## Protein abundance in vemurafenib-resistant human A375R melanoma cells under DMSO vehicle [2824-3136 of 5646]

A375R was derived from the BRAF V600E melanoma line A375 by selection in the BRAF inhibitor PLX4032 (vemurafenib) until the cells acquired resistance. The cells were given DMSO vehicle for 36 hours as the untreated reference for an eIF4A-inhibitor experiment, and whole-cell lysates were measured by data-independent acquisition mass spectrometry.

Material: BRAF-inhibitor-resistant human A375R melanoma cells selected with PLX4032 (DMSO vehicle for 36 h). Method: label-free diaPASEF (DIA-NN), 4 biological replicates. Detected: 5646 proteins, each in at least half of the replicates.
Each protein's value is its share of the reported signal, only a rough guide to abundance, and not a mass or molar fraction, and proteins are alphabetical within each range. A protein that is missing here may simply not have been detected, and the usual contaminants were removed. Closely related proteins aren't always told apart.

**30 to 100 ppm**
• ABCB10 ATP-binding cassette sub-family B member 10, mitochondrial [Q9NRK6]
• ABCC1 Multidrug resistance-associated protein 1 [P33527]
• ABR Active breakpoint cluster region-related protein [Q12979]
• ACP2 Lysosomal acid phosphatase [P11117]
• AIDA Axin interactor, dorsalization-associated protein [Q96BJ3]
• AKAP1 A-kinase anchor protein 1, mitochondrial [Q92667]
• ALAD Delta-aminolevulinic acid dehydratase [P13716]
• ALDH1B1 Aldehyde dehydrogenase X, mitochondrial [P30837]
• ALG1 Chitobiosyldiphosphodolichol beta-mannosyltransferase [Q9BT22]
• ALG2 Alpha-1,3/1,6-mannosyltransferase ALG2 [Q9H553]
• AMOTL1 Angiomotin-like protein 1 [Q8IY63]
• ANAPC1 Anaphase-promoting complex subunit 1 [Q9H1A4]
• ANAPC7 Anaphase-promoting complex subunit 7 [Q9UJX3]
• ANKZF1 tRNA endonuclease ANKZF1 [Q9H8Y5]
• AP1S2 AP-1 complex subunit sigma-2 [P56377]
• APOBEC3C DNA dC->dU-editing enzyme APOBEC-3C [Q9NRW3]
• APOOL MICOS complex subunit MIC27 [Q6UXV4]
• ARHGEF7 Rho guanine nucleotide exchange factor 7 [Q14155]
• ARIH2 E3 ubiquitin-protein ligase ARIH2 [O95376]
• ARRB1 Beta-arrestin-1 [P49407]
• ATG16L1 Autophagy-related protein 16-1 [Q676U5]
• ATG4B Cysteine protease ATG4B [Q9Y4P1]
• ATP13A1 Endoplasmic reticulum transmembrane helix translocase [Q9HD20]
• ATRX Transcriptional regulator ATRX [P46100]
• B2M Beta-2-microglobulin [P61769]
• BAIAP2 BAR/IMD domain-containing adapter protein 2 [Q9UQB8]
• BET1 BET1 homolog [O15155]
• BICD2 Protein bicaudal D homolog 2 [Q8TD16]
• BNIP1 Vesicle transport protein SEC20 [Q12981]
• BPTF Nucleosome-remodeling factor subunit BPTF [Q12830]
• BUD23 18S rRNA (guanine-N(7))-methyltransferase [O43709]
• C1orf174 UPF0688 protein C1orf174 [Q8IYL3]
• CAAP1 Caspase activity and apoptosis inhibitor 1 [Q9H8G2]
• CARD19 Caspase recruitment domain-containing protein 19 [Q96LW7]
• CASP8 Caspase-8 [Q14790]
• CC2D1B Coiled-coil and C2 domain-containing protein 1B [Q5T0F9]
• CCZ1B/CCZ1 Vacuolar fusion protein CCZ1 homolog B [P86790]
• CD46 Membrane cofactor protein [P15529]
• CEBPB CCAAT/enhancer-binding protein beta [P17676]
• CEP55 Centrosomal protein of 55 kDa [Q53EZ4]
• CHCHD1 Small ribosomal subunit protein mS37 [Q96BP2]
• CHMP1A Charged multivesicular body protein 1a [Q9HD42]
• CMBL Carboxymethylenebutenolidase homolog [Q96DG6]
• CNOT9 CCR4-NOT transcription complex subunit 9 [Q92600]
• COG3 Conserved oligomeric Golgi complex subunit 3 [Q96JB2]
• COMMD8 COMM domain-containing protein 8 [Q9NX08]
• CPPED1 Serine/threonine-protein phosphatase CPPED1 [Q9BRF8]
• CTCF Transcriptional repressor CTCF [P49711]
• CTH Cystathionine gamma-lyase [P32929]
• CTR9 RNA polymerase-associated protein CTR9 homolog [Q6PD62]
• CWC27 Spliceosome-associated protein CWC27 homolog [Q6UX04]
• CYB5R2 NADH-cytochrome b5 reductase 2 [Q6BCY4]
• DCAF1 DDB1- and CUL4-associated factor 1 [Q9Y4B6]
• DCTN6 Dynactin subunit 6 [O00399]
• DDI2 Protein DDI1 homolog 2 [Q5TDH0]
• DDX52 Probable ATP-dependent RNA helicase DDX52 [Q9Y2R4]
• DHRS11 Dehydrogenase/reductase SDR family member 11 [Q6UWP2]
• DMAP1 DNA methyltransferase 1-associated protein 1 [Q9NPF5]
• DNAJC21 DnaJ homolog subfamily C member 21 [Q5F1R6]
• DST Dystonin [Q03001]
• DUSP23 Dual specificity protein phosphatase 23 [Q9BVJ7]
• E9PSI1 Transmembrane 9 superfamily member
• EBP 3-beta-hydroxysteroid-Delta(8),Delta(7)-isomerase [Q15125]
• EDC3 Enhancer of mRNA-decapping protein 3 [Q96F86]
• EGLN1 Egl nine homolog 1 [Q9GZT9]
• EMC7 Endoplasmic reticulum membrane protein complex subunit 7 [Q9NPA0]
• EMC8 ER membrane protein complex subunit 8 [O43402]
• EML4 Echinoderm microtubule-associated protein-like 4 [Q9HC35]
• ENG Endoglin [P17813]
• EPN1 Epsin-1 [Q9Y6I3]
• ERGIC1 Endoplasmic reticulum-Golgi intermediate compartment protein 1 [Q969X5]
• ERI1 3'-5' exoribonuclease 1 [Q8IV48]
• FAHD2A Oxaloacetate tautomerase FAHD2A, mitochondrial [Q96GK7]
• FAM114A2 Protein FAM114A2 [Q9NRY5]
• FAR1 Fatty acyl-CoA reductase 1 [Q8WVX9]
• FBXO7 F-box only protein 7 [Q9Y3I1]
• FCF1 rRNA-processing protein FCF1 homolog [Q9Y324]
• FNBP1 Formin binding protein 1 [A0A8V8TQ35]
• FRYL Protein furry homolog-like [O94915]
• GABPA GA-binding protein alpha chain [Q06546]
• GFPT2 Glutamine--fructose-6-phosphate aminotransferase [isomerizing] 2 [O94808]
• GLB1 Beta-galactosidase [P16278]
• GMFB Glia maturation factor beta [P60983]
• GNG2 Guanine nucleotide-binding protein G(I)/G(S)/G(O) subunit gamma-2 [P59768]
• GNPDA2 Glucosamine-6-phosphate deaminase 2 [Q8TDQ7]
• GOSR1 Golgi SNAP receptor complex member 1 [O95249]
• GPAT4 Glycerol-3-phosphate acyltransferase 4 [Q86UL3]
• GPHN Gephyrin [Q9NQX3]
• GPN1 GPN-loop GTPase 1 [Q9HCN4]
• GPX4 Phospholipid hydroperoxide glutathione peroxidase GPX4 [P36969]
• GTF2B Transcription initiation factor IIB [Q00403]
• HAGH Hydroxyacylglutathione hydrolase, mitochondrial [Q16775]
• HBS1L HBS1-like protein [Q9Y450]
• HEATR3 HEAT repeat-containing protein 3 [Q7Z4Q2]
• HECTD1 E3 ubiquitin-protein ligase HECTD1 [Q9ULT8]
• HEXA Beta-hexosaminidase subunit alpha [P06865]
• HGS Hepatocyte growth factor-regulated tyrosine kinase substrate [O14964]
• HIBCH 3-hydroxyisobutyryl-CoA hydrolase, mitochondrial [Q6NVY1]
• HIP1 Huntingtin-interacting protein 1 [O00291]
• HLA-DPA1 HLA class II histocompatibility antigen, DP alpha 1 chain [P20036]
• HLA-DQB1 HLA class II histocompatibility antigen, DQ beta 1 chain [P01920]
• HLCS Biotin--protein ligase [P50747]
• HSBP1 Heat shock factor-binding protein 1 [O75506]
• HSD17B7 3-keto-steroid reductase/17-beta-hydroxysteroid dehydrogenase 7 [P56937]
• IGF2R Cation-independent mannose-6-phosphate receptor [P11717]
• INF2 Inverted formin-2 [Q27J81]
• INTS14 Integrator complex subunit 14 [Q96SY0]
• INTS4 Integrator complex subunit 4 [Q96HW7]
• INTS6 Integrator complex subunit 6 [Q9UL03]
• INTS9 Integrator complex subunit 9 [Q9NV88]
• IRF2BP1 Interferon regulatory factor 2-binding protein 1 [Q8IU81]
• IRGQ Immunity-related GTPase family Q protein [Q8WZA9]
• ISG20L2 Interferon-stimulated 20 kDa exonuclease-like 2 [Q9H9L3]
• JUNB Transcription factor JunB [P17275]
• KDM3B Lysine-specific demethylase 3B [Q7LBC6]
• KIAA1143 Uncharacterized protein KIAA1143 [Q96AT1]
• KIF2C Kinesin-like protein KIF2C [Q99661]
• KIF4A Chromosome-associated kinesin KIF4A [O95239]
• KNTC1 Kinetochore-associated protein 1 [P50748]
• L2HGDH L-2-hydroxyglutarate dehydrogenase, mitochondrial [Q9H9P8]
• LAMTOR2 Ragulator complex protein LAMTOR2 [Q9Y2Q5]
• LARP7 La-related protein 7 [Q4G0J3]
• LBR Delta(14)-sterol reductase LBR [Q14739]
• LEO1 RNA polymerase-associated protein LEO1 [Q8WVC0]
• LGALS3 Galectin-3 [P17931]
• LIMS1 LIM and senescent cell antigen-like-containing domain protein 1 [P48059]
• LPP Lipoma-preferred partner [Q93052]
• LSG1 Large subunit GTPase 1 homolog [Q9H089]
• MAN2A1 Alpha-mannosidase 2 [Q16706]
• MAP2K6 Dual specificity mitogen-activated protein kinase kinase 6 [P52564]
• MAP4K4 Mitogen-activated protein kinase kinase kinase kinase 4 [O95819]
• MARK2 Serine/threonine-protein kinase MARK2 [Q7KZI7]
• MCCC1 Methylcrotonoyl-CoA carboxylase subunit alpha, mitochondrial [Q96RQ3]
• MCFD2 Multiple coagulation factor deficiency protein 2 [Q8NI22]
• MCRIP1 Mapk-regulated corepressor-interacting protein 1 [C9JLW8]
• MED22 Mediator of RNA polymerase II transcription subunit 22 [Q15528]
• MEF2D Myocyte-specific enhancer factor 2D [Q14814]
• MEMO1 Protein MEMO1 [Q9Y316]
• METTL2B tRNA N(3)-cytidine methyltransferase METTL2B [Q6P1Q9]
• MFAP1 Microfibrillar-associated protein 1 [P55081]
• MIA3 Transport and Golgi organization protein 1 homolog [Q5JRA6]
• MICALL1 MICAL-like protein 1 [Q8N3F8]
• MINDY3 Ubiquitin carboxyl-terminal hydrolase MINDY-3 [Q9H8M7]
• MIPEP Mitochondrial intermediate peptidase [Q99797]
• MLH1 DNA mismatch repair protein Mlh1 [P40692]
• MMTAG2 Multiple myeloma tumor-associated protein 2 [Q9BU76]
• MMUT Methylmalonyl-CoA mutase, mitochondrial [P22033]
• MOCOS Molybdenum cofactor sulfurase [Q96EN8]
• MOV10 Helicase MOV-10 [Q9HCE1]
• MPHOSPH6 M-phase phosphoprotein 6 [Q99547]
• MRPL3 Large ribosomal subunit protein uL3m [P09001]
• MRPS10 Small ribosomal subunit protein uS10m [P82664]
• MRPS17 Small ribosomal subunit protein uS17m [Q9Y2R5]
• MRPS30 Large ribosomal subunit protein mL65 [Q9NP92]
• MRPS9 Small ribosomal subunit protein uS9m [P82933]
• MTA1 Metastasis-associated protein MTA1 [Q13330]
• NACC1 Nucleus accumbens-associated protein 1 [Q96RE7]
• NBR1 Next to BRCA1 gene 1 protein [Q14596]
• NCK1 SH2/SH3 adapter protein NCK1 [P16333]
• NCOR1 Nuclear receptor corepressor 1 [O75376]
• NDUFAF7 Protein arginine methyltransferase NDUFAF7, mitochondrial [Q7L592]
• NDUFB7 NADH dehydrogenase [ubiquinone] 1 beta subcomplex subunit 7 [P17568]
• NDUFB8 NADH dehydrogenase [ubiquinone] 1 beta subcomplex subunit 8, mitochondrial [O95169]
• NFIB Nuclear factor 1 B-type [O00712]
• NIPSNAP1 Protein NipSnap homolog 1 [Q9BPW8]
• NIPSNAP2 Protein NipSnap homolog 2 [O75323]
• NME7 Nucleoside diphosphate kinase homolog 7 [Q9Y5B8]
• NOB1 RNA-binding protein NOB1 [Q9ULX3]
• NOM1 Nucleolar MIF4G domain-containing protein 1 [Q5C9Z4]
• NPC1 NPC intracellular cholesterol transporter 1 [O15118]
• NRAS GTPase NRas [P01111]
• NSUN4 5-cytosine rRNA methyltransferase NSUN4 [Q96CB9]
• NSUN5 28S rRNA (cytosine-C(5))-methyltransferase [Q96P11]
• NT5C 5'(3')-deoxyribonucleotidase, cytosolic type [Q8TCD5]
• NT5DC1 5'-nucleotidase domain-containing protein 1 [Q5TFE4]
• NUP43 Nucleoporin Nup43 [Q8NFH3]
• OSBPL9 Oxysterol-binding protein-related protein 9 [Q96SU4]
• PARVA Alpha-parvin [Q9NVD7]
• PCBP4 Poly(rC)-binding protein 4 [P57723]
• PDK3 [Pyruvate dehydrogenase (acetyl-transferring)] kinase isozyme 3, mitochondrial [Q15120]
• PDP1 [Pyruvate dehydrogenase [acetyl-transferring]]-phosphatase 1, mitochondrial [Q9P0J1]
• PELO Protein pelota homolog [Q9BRX2]
• PHF5A PHD finger-like domain-containing protein 5A [Q7RTV0]
• PHLDB1 Pleckstrin homology-like domain family B member 1 [Q86UU1]
• PIGS GPI-anchor transamidase component PIGS [Q96S52]
• PLGRKT Plasminogen receptor (KT) [Q9HBL7]
• PLIN2 Perilipin-2 [Q99541]
• POLR1G DNA-directed RNA polymerase I subunit RPA34 [O15446]
• POLR2L DNA-directed RNA polymerases I, II, and III subunit RPABC5 [P62875]
• POT1 Protection of telomeres protein 1 [Q9NUX5]
• POU2F1 POU domain, class 2, transcription factor 1 [P14859]
• PPFIA1 Liprin-alpha-1 [Q13136]
• PPIL2 RING-type E3 ubiquitin-protein ligase PPIL2 [Q13356]
• PPP1R10 Serine/threonine-protein phosphatase 1 regulatory subunit 10 [Q96QC0]
• PPP1R9B Neurabin-2 [Q96SB3]
• PRCC Proline-rich protein PRCC [Q92733]
• PRKCA Protein kinase C alpha type [P17252]
• PSMB8 Proteasome subunit beta type-8 [P28062]
• PTGFRN Prostaglandin F2 receptor negative regulator [Q9P2B2]
• PTPN2 Tyrosine-protein phosphatase non-receptor type 2 [P17706]
• PUM1 Pumilio homolog 1 [Q14671]
• PYCR3 Pyrroline-5-carboxylate reductase 3 [Q53H96]
• QPCTL Glutaminyl-peptide cyclotransferase-like protein [Q9NXS2]
• QTRT2 Queuine tRNA-ribosyltransferase accessory subunit 2 [Q9H974]
• RAB38 Ras-related protein Rab-38 [P57729]
• RAB3A Ras-related protein Rab-3A [P20336]
• RAB3GAP1 Rab3 GTPase-activating protein catalytic subunit [Q15042]
• RAB3GAP2 Rab3 GTPase-activating protein non-catalytic subunit [Q9H2M9]
• RABL2B/RABL2A Rab-like protein 2B [Q9UNT1]
• RAI14 Ankycorbin [Q9P0K7]
• RAP2B Ras-related protein Rap-2b [P61225]
• RBM3 RNA-binding protein 3 [P98179]
• RBM5 RNA-binding protein 5 [P52756]
• RBM7 RNA-binding protein 7 [Q9Y580]
• RBMS1 RNA-binding motif, single-stranded-interacting protein 1 [P29558]
• RCC1L RCC1-like G exchanging factor-like protein [Q96I51]
• RECQL5 ATP-dependent DNA helicase Q5 [O94762]
• RETREG3 Reticulophagy regulator 3 [Q86VR2]
• RETSAT All-trans-retinol 13,14-reductase [Q6NUM9]
• RHOC Rho-related GTP-binding protein RhoC [P08134]
• RIDA 2-iminobutanoate/2-iminopropanoate deaminase [P52758]
• RIOK2 Serine/threonine-protein kinase RIO2 [Q9BVS4]
• RIOX2 Ribosomal oxygenase 2 [Q8IUF8]
• RPP38 Ribonuclease P protein subunit p38 [P78345]
• RPS19BP1 Active regulator of SIRT1 [Q86WX3]
• RSRC2 Arginine/serine-rich coiled-coil protein 2 [Q7L4I2]
• RWDD1 RWD domain-containing protein 1 [Q9H446]
• SACS Sacsin [Q9NZJ4]
• SARM1 NAD(+) hydrolase SARM1 [Q6SZW1]
• SCCPDH Saccharopine dehydrogenase-like oxidoreductase [Q8NBX0]
• SCML2 Sex comb on midleg-like protein 2 [Q9UQR0]
• SCOC Short coiled-coil protein [Q9UIL1]
• SCYL1 N-terminal kinase-like protein [Q96KG9]
• SCYL2 SCY1-like protein 2 [Q6P3W7]
• SDHC Succinate dehydrogenase cytochrome b560 subunit, mitochondrial [Q99643]
• SEC11C Signal peptidase complex catalytic subunit SEC11C [Q9BY50]
• SEH1L Nucleoporin SEH1 [Q96EE3]
• SERPINB1 Leukocyte elastase inhibitor [P30740]
• SIN3A Paired amphipathic helix protein Sin3a [Q96ST3]
• SLC12A2 Solute carrier family 12 member 2 [P55011]
• SLFN5 Schlafen family member 5 [Q08AF3]
• SMAP1 Stromal membrane-associated protein 1 [Q8IYB5]
• SMC5 Structural maintenance of chromosomes protein 5 [Q8IY18]
• SNAPIN SNARE-associated protein Snapin [O95295]
• SNX27 Sorting nexin-27 [Q96L92]
• SPAG7 Sperm-associated antigen 7 [O75391]
• SPNS1 Protein spinster homolog 1 [Q9H2V7]
• SPTBN2 Spectrin beta chain, non-erythrocytic 2 [O15020]
• SPTLC2 Serine palmitoyltransferase 2 [O15270]
• SRA1 Steroid receptor RNA activator 1 [Q9HD15]
• SRGAP2 SLIT-ROBO Rho GTPase-activating protein 2 [O75044]
• STAMBP STAM-binding protein [O95630]
• STAT5B Signal transducer and activator of transcription 5B [P51692]
• STK3 Serine/threonine-protein kinase 3 [Q13188]
• SUPT6H Transcription elongation factor SPT6 [Q7KZ85]
• SUPV3L1 ATP-dependent RNA helicase SUPV3L1, mitochondrial [Q8IYB8]
• SYNJ2BP-COX16 Cytochrome c oxidase assembly protein COX16 homolog, mitochondrial [A0A087WYV9]
• SYNPO Synaptopodin [Q8N3V7]
• SZRD1 SUZ RNA-binding domain-containing [Q7Z422]
• TACC1 Transforming acidic coiled-coil-containing protein 1 [O75410]
• TAF7 Transcription initiation factor TFIID subunit 7 [Q15545]
• TAOK1 Serine/threonine-protein kinase TAO1 [Q7L7X3]
• TBCD Tubulin-specific chaperone D [Q9BTW9]
• TBP TATA-box-binding protein [P20226]
• THADA tRNA (32-2'-O)-methyltransferase regulator THADA [Q6YHU6]
• THEM4 Acyl-coenzyme A thioesterase THEM4 [Q5T1C6]
• THOC1 THO complex subunit 1 [Q96FV9]
• THOC7 THO complex subunit 7 [Q6I9Y2]
• THUMPD1 THUMP domain-containing protein 1 [Q9NXG2]
• TIMM9 Mitochondrial import inner membrane translocase subunit Tim9 [Q9Y5J7]
• TJP1 Tight junction protein 1 [Q07157]
• TK1 Thymidine kinase, cytosolic [P04183]
• TMED4 Transmembrane emp24 domain-containing protein 4 [Q7Z7H5]
• TMEM115 Transmembrane protein 115 [Q12893]
• TMEM126A Transmembrane protein 126A [Q9H061]
• TMEM167A Protein kish-A [Q8TBQ9]
• TMEM230 Transmembrane protein 230 [Q96A57]
• TMEM38B Trimeric intracellular cation channel type B [Q9NVV0]
• TMEM97 Sigma intracellular receptor 2 [Q5BJF2]
• TMF1 TATA element modulatory factor [P82094]
• TMT1B Thiol S-methyltransferase TMT1B [Q6UX53]
• TP53BP1 TP53-binding protein 1 [Q12888]
• TPRKB EKC/KEOPS complex subunit TPRKB [Q9Y3C4]
• TRAPPC3 Trafficking protein particle complex subunit 3 [O43617]
• TRAPPC8 Trafficking protein particle complex subunit 8 [Q9Y2L5]
• TRIM56 E3 ubiquitin-protein ligase TRIM56 [Q9BRZ2]
• TRIOBP TRIO and F-actin-binding protein [Q9H2D6]
• TSEN2 tRNA-splicing endonuclease subunit Sen2 [Q8NCE0]
• TSSC4 U5 small nuclear ribonucleoprotein TSSC4 [Q9Y5U2]
• TTF1 Transcription termination factor 1 [Q15361]
• TTI1 TELO2-interacting protein 1 homolog [O43156]
• TTI2 TELO2-interacting protein 2 [Q6NXR4]
• TUSC3 Dolichyl-diphosphooligosaccharide--protein glycosyltransferase subunit TUSC3 [Q13454]
• UBE2A Ubiquitin-conjugating enzyme E2 A [P49459]
• UBE4A Ubiquitin conjugation factor E4 A [Q14139]
• UBE4B Ubiquitin conjugation factor E4 B [O95155]
• UBLCP1 Ubiquitin-like domain-containing CTD phosphatase 1 [Q8WVY7]
• UBP1 Upstream-binding protein 1 [Q9NZI7]
• URB2 Unhealthy ribosome biogenesis protein 2 homolog [Q14146]
• USE1 Vesicle transport protein USE1 [Q9NZ43]
• USF1 Upstream stimulatory factor 1 [P22415]
• USP15 Ubiquitin carboxyl-terminal hydrolase 15 [Q9Y4E8]
• VPS35L VPS35 endosomal protein-sorting factor-like [Q7Z3J2]
• VPS37B Vacuolar protein sorting-associated protein 37B [Q9H9H4]
• WARS2 Tryptophan--tRNA ligase, mitochondrial [Q9UGM6]
• WASHC4 WASH complex subunit 4 [Q2M389]
• WDR55 WD repeat-containing protein 55 [Q9H6Y2]
• XRCC1 DNA repair protein XRCC1 [P18887]
• YIPF6 Protein YIPF6 [Q96EC8]
• ZC3H11A Zinc finger CCCH domain-containing protein 11A [O75152]
• ZC3H14 Zinc finger CCCH domain-containing protein 14 [Q6PJT7]
• ZNF346 Zinc finger protein 346 [Q9UL40]
• ZW10 Centromere/kinetochore protein zw10 homolog [O43264]